LGALS16 (Galectin-16), Homo sapiens [A8MUM7]

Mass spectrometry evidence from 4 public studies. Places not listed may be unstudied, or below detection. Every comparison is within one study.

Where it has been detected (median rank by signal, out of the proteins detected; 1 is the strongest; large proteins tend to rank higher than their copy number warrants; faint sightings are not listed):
- decidua — #460 of 1900 (1 study)

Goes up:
- IFN-γ (24 h) vs no IFN-γ, both with negative control siRNA [human NCI-H1944 lung adenocarcinoma cells]: 2.2× (n=3)
- IFN-γ (48 h) vs no IFN-γ, both with negative control siRNA [human NCI-H1944 lung adenocarcinoma cells]: 2.7× (n=3)
- late-stage vs early-stage model [bioprinted 3D vascularized placenta barrier tissue models made from primary human trophoblasts and stroma cells]: 5.8× (n=3)

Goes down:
- BAP1 overexpression vs control [trophoblast organoids derived from human trophoblast stem cells]: 2.6× (n=3)